## Felis catus EHD4 – EH domain containing 4

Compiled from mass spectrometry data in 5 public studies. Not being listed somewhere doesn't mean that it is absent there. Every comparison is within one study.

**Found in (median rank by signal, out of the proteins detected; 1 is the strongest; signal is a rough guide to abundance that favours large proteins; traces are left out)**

  renal medulla [#230 of 2400 (1 study)]
  renal cortex [#370 of 2600 (1 study)]
  heart [#300 of 530 (1 study)]
  blood serum [#610 of 1600 (1 study)]
  connective tissue [#770 of 1800 (1 study)]
  oocytes [#2200 of 3200 (1 study)]